Equus caballus HADHB – Trifunctional enzyme subunit beta, mitochondrial [A0A9L0RW11]

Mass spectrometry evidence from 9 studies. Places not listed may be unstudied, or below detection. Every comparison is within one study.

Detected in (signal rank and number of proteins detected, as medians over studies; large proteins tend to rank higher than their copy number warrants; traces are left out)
- right ventricle  rank 70 of 4600 (1 study)
- left atrium  rank 82 of 3100 (3 studies, 73 to 220)
- left ventricle  rank 110 of 3600 (2 studies, 49 to 170)
- right atrium  rank 160 of 3900 (2 studies, 74 to 240)
- common digital extensor tendon  rank 310 of 3800 (1 study)
- superficial digital flexor tendon  rank 340 of 4600 (1 study)
- deep digital flexor tendon  rank 350 of 3900 (1 study)
- articular cartilage  rank 330 of 3000 (1 study)
- sperm  rank 140 of 200 (1 study)
- yolk sac fluid  rank 260 of 660 (1 study)
- endometrium  rank 470 of 2000 (1 study)
- myofibroblasts  rank 630 of 3200 (1 study)